Title: Homo sapiens SNX20 (Sorting nexin-20)

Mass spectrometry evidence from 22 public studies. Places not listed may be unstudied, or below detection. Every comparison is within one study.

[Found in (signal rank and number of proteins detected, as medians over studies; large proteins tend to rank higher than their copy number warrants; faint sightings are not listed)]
  blood neutrophils  no. 1800 of 4300 (2 studies, 940 to 2600)
  vertebra bone marrow  no. 2600 of 5400 (1 study)
  pelvis  no. 2700 of 5400 (1 study)
  vertebra  no. 2800 of 5700 (1 study)
  CD4+ CAR-T cells  no. 2800 of 5100 (1 study)
  skull  no. 2800 of 5100 (1 study)
  CD4+ T cells  no. 3500 of 7700 (2 studies, 3400 to 3600)
  melanoma  no. 3600 of 7300 (1 study)
  heart left ventricle  no. 3200 of 5500 (1 study)
  peripheral blood mononuclear cells  no. 3300 of 5500 (2 studies, 3100 to 3600)
  THP-1 cells  no. 3100 of 4400 (1 study)
  mobilized peripheral blood CD34+ cells  no. 4200 of 8300 (1 study)
  CD8+ CAR-T cells  no. 3800 of 6400 (1 study)
  pelvis bone marrow  no. 3600 of 5500 (1 study)
  MV4-11 cells  no. 4300 of 7400 (3 studies, 3100 to 4400)
  leukemic stem/progenitor cells  no. 4500 of 7800 (1 study)
  MM.1S cells  no. 5600 of 8300 (1 study)

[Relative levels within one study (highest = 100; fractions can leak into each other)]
  TALL-104 cells 100, Kasumi-10 cells 90, COG-LL-356h cells 49, CCRF-SB cells 46, down to Jurkat cells 9

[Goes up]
  human iPSC-derived microglia-like cells; 1000 nM PTN vs untreated: 1.5x (n=4)
  human MOLM-14 acute myeloid leukemia cells; 100 nM crenolanib vs DMSO control: 1.4x (n=3)
  human THP-1 monocytic cells; 40 nM bis-HTE-dd-cGAMP for 18 h vs untreated: 1.6x (n=4)

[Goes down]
  IL-2 expanded human MAIT cells isolated from blood and cultured; stimulation (anti-CD3/CD28, IL-12, IL-18, 18 h) vs IL-2 only: 1.9x (n=4)
  human MM.1S multiple myeloma cells; E14 (1 µM, 18 h) vs DMSO: 2.5x (n=4)
  human U937 promonocytic cells; DON vs untreated: 1.7x (n=3)
  human U937 promonocytic cells; DON plus prostratin vs untreated: 2x (n=3)